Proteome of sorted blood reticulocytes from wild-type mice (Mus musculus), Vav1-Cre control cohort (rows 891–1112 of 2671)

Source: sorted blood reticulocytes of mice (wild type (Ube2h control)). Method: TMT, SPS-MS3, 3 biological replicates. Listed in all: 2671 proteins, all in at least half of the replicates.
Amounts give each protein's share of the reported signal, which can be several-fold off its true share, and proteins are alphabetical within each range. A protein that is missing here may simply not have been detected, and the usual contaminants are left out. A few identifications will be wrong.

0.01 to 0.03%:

| gene | protein |
| --- | --- |
| Abcb7 | Iron-sulfur clusters transporter ABCB7, mitochondrial |
| Abcf2 | ATP-binding cassette sub-family F member 2 |
| Actr1a | Alpha-centractin |
| Adsl | Adenylosuccinate lyase |
| Agpat4 | 1-acyl-sn-glycerol-3-phosphate acyltransferase delta |
| Ahsa1 | Activator of 90 kDa heat shock protein ATPase homolog 1 |
| Alb | Albumin |
| Aldh7a1 | Alpha-aminoadipic semialdehyde dehydrogenase |
| Ap1m1 | AP-1 complex subunit mu-1 |
| Ap3m1 | AP-3 complex subunit mu-1 |
| Apip | Methylthioribulose-1-phosphate dehydratase |
| Aprt | Adenine phosphoribosyltransferase |
| Arhgap17 | Rho GTPase-activating protein 17 |
| Arhgef12 | Rho guanine nucleotide exchange factor 12 |
| Arih2 | E3 ubiquitin-protein ligase ARIH2 |
| Arpc1a | Actin-related protein 2/3 complex subunit 1A |
| Arpc5 | Actin-related protein 2/3 complex subunit 5 |
| Atg16l1 | Autophagy-related protein 16-1 |
| Atp6v1f | V-type proton ATPase subunit F |
| Atp6v1h | V-type proton ATPase subunit H |
| Atxn2 | Ataxin-2 |
| Atxn2l | Ataxin-2-like protein |
| Bag2 | BAG family molecular chaperone regulator 2 |
| Bag5 | BAG family molecular chaperone regulator 5 |
| Btf3l4 | Transcription factor BTF3 homolog 4 |
| Bzw2 | eIF5-mimic protein 1 |
| Camsap2 | Calmodulin-regulated spectrin-associated protein 2 |
| Casc3 | Protein CASC3 |
| Casp8 | Caspase-8 |
| Ccs | Copper chaperone for superoxide dismutase |
| Cd36 | Platelet glycoprotein 4 |
| Cdk1 | Cyclin-dependent kinase 1 |
| Cdkn1b | Cyclin-dependent kinase inhibitor 1B |
| Cdv3 | Protein CDV3 |
| Ces2g | Carboxylic ester hydrolase |
| Chmp1a | Charged multivesicular body protein 1a |
| Ciapin1 | Anamorsin |
| Clcn3 | Chloride channel protein |
| Clgn | Calmegin |
| Clybl | Citramalyl-CoA lyase, mitochondrial |
| Cmpk2 | UMP-CMP kinase 2, mitochondrial |
| Copg1 | Coatomer subunit gamma-1 |
| Coro1c | Coronin-1C |
| Coro7 | Coronin-7 |
| Cpne2 | Copine-2 |
| Cr1l | Complement component receptor 1-like protein |
| Crat | Carnitine O-acetyltransferase |
| Crip2 | Cysteine-rich protein 2 |
| Cryl1 | Lambda-crystallin homolog |
| Csnk2a1 | Casein kinase II subunit alpha |
| Cttn | Src substrate cortactin |
| Cul2 | Cullin-2 |
| Cybc1 | Cytochrome b-245 chaperone 1 |
| Dbnl | Drebrin-like protein |
| Dcaf6 | DDB1- and CUL4-associated factor 6 |
| Dcaf8 | DDB1- and CUL4-associated factor 8 |
| Dhx29 | ATP-dependent RNA helicase DHX29 |
| Dlat | Dihydrolipoyllysine-residue acetyltransferase component of pyruvate dehydrogenase complex, mitochondrial |
| Dld | Dihydrolipoyl dehydrogenase, mitochondrial |
| Dnajc7 | DnaJ homolog subfamily C member 7 |
| Dnajc8 | DnaJ homolog subfamily C member 8 |
| Dok1 | Docking protein 1 |
| Drg1 | Developmentally-regulated GTP-binding protein 1 |
| Drg2 | Developmentally-regulated GTP-binding protein 2 |
| Dtx3l | E3 ubiquitin-protein ligase DTX3L |
| Dut | Deoxyuridine 5'-triphosphate nucleotidohydrolase |
| Edf1 | Endothelial differentiation-related factor 1 |
| Eef2k | Eukaryotic elongation factor 2 kinase |
| Eif1a | Eukaryotic translation initiation factor 4C |
| Eif4g2 | Eukaryotic translation initiation factor 4 gamma 2 |
| Eif4h | Eukaryotic translation initiation factor 4H |
| Elp1 | Elongator complex protein 1 |
| Elp3 | Elongator complex protein 3 |
| Eno3 | Beta-enolase |
| Epn1 | Epsin-1 |
| Erp44 | Endoplasmic reticulum resident protein 44 |
| Exoc3 | Exocyst complex component 3 |
| Exoc7 | Exocyst complex component 7 |
| Fabp5 | Fatty acid-binding protein 5 |
| Flot1 | Flotillin-1 |
| Fn3k | Fructosamine-3-kinase |
| Fundc2 | FUN14 domain-containing protein 2 |
| G3bp2 | Ras GTPase-activating protein-binding protein 2 |
| Ganab | Neutral alpha-glucosidase AB |
| Gch1 | GTP cyclohydrolase 1 |
| Gfm1 | Elongation factor G, mitochondrial |
| Ghitm | Growth hormone-inducible transmembrane protein |
| Glud1 | Glutamate dehydrogenase 1, mitochondrial |
| Gm20431 | Predicted gene 20431 |
| Gmfb | Glia maturation factor beta |
| Gnb2 | Guanine nucleotide-binding protein G(I)/G(S)/G(T) subunit beta-2 |
| Gnpda1 | Glucosamine-6-phosphate deaminase 1 |
| Gps1 | COP9 signalosome complex subunit 1 |
| Gsk3a | Glycogen synthase kinase-3 alpha |
| Haus6 | HAUS augmin-like complex, subunit 6 |
| Hbb-bh1 | Hemoglobin subunit beta-H1 |
| Herc4 | Probable E3 ubiquitin-protein ligase HERC4 |
| Htt | Huntingtin |
| Ikbkg | Inhibitor of kappaB kinase gamma |
| Ipo11 | Importin-11 |
| Iscu | Iron-sulfur cluster assembly enzyme ISCU |
| Isg15 | Ubiquitin-like protein ISG15 |
| Isyna1 | Inositol-3-phosphate synthase 1 |
| Itpa | Inosine triphosphate pyrophosphatase |
| Kgd4 | Alpha-ketoglutarate dehydrogenase component 4 |
| Klhl25 | Kelch-like protein 25 |
| Lrpprc | Leucine-rich PPR motif-containing protein, mitochondrial |
| Lrrc20 | Leucine-rich repeat-containing protein 20 |
| Mad2l1 | Mitotic spindle assembly checkpoint protein MAD2A |
| Map1s | Microtubule-associated protein 1S |
| Mapre2 | Microtubule-associated protein RP/EB family member 2 |
| Mapre3 | Microtubule-associated protein RP/EB family member 3 |
| Me2 | NAD-dependent malic enzyme, mitochondrial |
| Memo1 | Protein MEMO1 |
| Mgll | Monoglyceride lipase |
| Mtch2 | Mitochondrial carrier homolog 2 |
| Naa25 | N-alpha-acetyltransferase 25, NatB auxiliary subunit |
| Nampt | Nicotinamide phosphoribosyltransferase |
| Nanp | N-acylneuraminate-9-phosphatase |
| Nat2 | Arylamine N-acetyltransferase 2 |
| Ndufb3 | NADH dehydrogenase [ubiquinone] 1 beta subcomplex subunit 3 |
| Ndufs7 | NADH dehydrogenase [ubiquinone] iron-sulfur protein 7, mitochondrial |
| Ndufv1 | NADH dehydrogenase [ubiquinone] flavoprotein 1, mitochondrial |
| Nedd4 | E3 ubiquitin-protein ligase NEDD4 |
| Nit2 | Omega-amidase NIT2 |
| Nmral1 | NmrA-like family domain-containing protein 1 |
| Nmt1 | Glycylpeptide N-tetradecanoyltransferase 1 |
| Nqo1 | NAD(P)H dehydrogenase [quinone] 1 |
| Nudt19 | Acyl-coenzyme A diphosphatase NUDT19 |
| Otud5 | Deubiquitinating enzyme A |
| Oxct1 | Succinyl-CoA:3-ketoacid coenzyme A transferase 1, mitochondrial |
| Pcyt2 | Ethanolamine-phosphate cytidylyltransferase |
| Pdcd5 | Programmed cell death protein 5 |
| Pip4k2a | Phosphatidylinositol 5-phosphate 4-kinase type-2 alpha |
| Pir | Pirin |
| Pitpnb | Phosphatidylinositol transfer protein beta isoform |
| Ppp2r2a | Serine/threonine-protein phosphatase 2A 55 kDa regulatory subunit B alpha isoform |
| Ppp2r5d | Serine/threonine-protein phosphatase 2A 56 kDa regulatory subunit |
| Prkab1 | 5'-AMP-activated protein kinase subunit beta-1 |
| Prkar2b | cAMP-dependent protein kinase type II-beta regulatory subunit |
| Prmt1 | Protein arginine N-methyltransferase 1 |
| Prnp | Major prion protein |
| Psmb3 | Proteasome subunit beta type-3 |
| Psmb4 | Proteasome subunit beta type-4 |
| Psmb6 | Proteasome subunit beta type-6 |
| Pura | Transcriptional activator protein Pur-alpha |
| Pym1 | Partner of Y14 and mago |
| Rab3gap2 | Rab3 GTPase-activating protein non-catalytic subunit |
| Rab8a | Ras-related protein Rab-8A |
| Rac1 | Ras-related C3 botulinum toxin substrate 1 |
| Rad23a | UV excision repair protein RAD23 homolog A |
| Rap1b | Ras-related protein Rap-1b |
| Rb1cc1 | RB1-inducible coiled-coil protein 1 |
| Rbm38 | RNA-binding protein 38 |
| Reep5 | Receptor expression-enhancing protein |
| Rhoa | Transforming protein RhoA |
| Rnh1 | Ribonuclease inhibitor |
| Rpl18a | Large ribosomal subunit protein eL20 |
| Rplp2 | Large ribosomal subunit protein P2 |
| Rps27l | 40S ribosomal protein S27 |
| Rps6ka1 | Non-specific serine/threonine protein kinase |
| Rsu1 | Ras suppressor protein 1 |
| Rtn4 | Reticulon-4 |
| Sdcbp | Syntenin-1 |
| Sec31a | Protein transport protein Sec31A |
| Sec62 | Translocation protein SEC62 |
| Serpina1a | Alpha-1-antitrypsin 1-1 |
| Serpinb6a | Serine (or cysteine) peptidase inhibitor, clade B, member 6a |
| Sfxn1 | Sideroflexin-1 |
| Skp1 | S-phase kinase-associated protein 1 |
| Slc25a21 | Mitochondrial 2-oxodicarboxylate carrier |
| Slc25a37 | Mitoferrin-1 |
| Slc29a1 | Equilibrative nucleoside transporter 1 |
| Slc43a1 | Large neutral amino acids transporter small subunit 3 |
| Smap1 | Stromal membrane-associated protein 1 |
| Smc1a | Structural maintenance of chromosomes protein 1A |
| Snap23 | Synaptosomal-associated protein |
| Snx2 | Sorting nexin-2 |
| Spag9 | C-Jun-amino-terminal kinase-interacting protein 4 |
| Spr | Sepiapterin reductase |
| Sri | Sorcin |
| Ssbp1 | Single-stranded DNA-binding protein, mitochondrial |
| Stam | Signal transducing adapter molecule 1 |
| Stard10 | START domain-containing protein 10 |
| Stx12 | Syntaxin-12 |
| Stxbp3 | Syntaxin-binding protein 3 |
| Suclg2 | Succinate--CoA ligase [GDP-forming] subunit beta, mitochondrial |
| Taok3 | Serine/threonine-protein kinase TAO3 |
| Tbc1d15 | TBC1 domain family member 15 |
| Tbk1 | Serine/threonine-protein kinase TBK1 |
| Tcea1 | Transcription elongation factor A protein 1 |
| Tcp11l2 | T-complex protein 11-like protein 2 |
| Tgtp1 | T-cell-specific guanine nucleotide triphosphate-binding protein 1 |
| Thumpd3 | tRNA (guanine(6)-N(2))-methyltransferase THUMP3 |
| Tiprl | TIP41-like protein |
| Tmed7 | Transmembrane p24-trafficking protein 7 |
| Tollip | Toll-interacting protein |
| Tpp1 | Tripeptidyl-peptidase 1 |
| Trim10 | Tripartite motif-containing protein 10 |
| Trip12 | E3 ubiquitin-protein ligase TRIP12 |
| Tsnax | Translin-associated protein X |
| Txlna | Alpha-taxilin |
| Uba6 | Ubiquitin-like modifier-activating enzyme 6 |
| Ubap2 | Ubiquitin-associated protein 2 |
| Ube2k | Ubiquitin-conjugating enzyme E2 K |
| Ube2m | NEDD8-conjugating enzyme Ubc12 |
| Ube2r2 | Ubiquitin-conjugating enzyme E2 R2 |
| Ube4a | Ubiquitin conjugation factor E4 A |
| Ubl7 | Ubiquitin-like protein 7 |
| Ubr2 | E3 ubiquitin-protein ligase UBR2 |
| Uqcrh | Cytochrome b-c1 complex subunit 6, mitochondrial |
| Usp24 | Ubiquitinyl hydrolase 1 |
| Usp32 | Ubiquitin carboxyl-terminal hydrolase 32 |
| Usp45 | Ubiquitin carboxyl-terminal hydrolase 45 |
| Vps13a | Intermembrane lipid transfer protein VPS13A |
| Vps25 | Vacuolar protein-sorting-associated protein 25 |
| Vps36 | Vacuolar protein-sorting-associated protein 36 |
| Vps4a | Vacuolar protein sorting-associated protein 4A |
| Wdr1 | WD repeat-containing protein 1 |
| Wdr44 | WD repeat-containing protein 44 |
| Wdr81 | WD repeat-containing protein 81 |
| Ythdf1 | YTH domain-containing family protein 1 |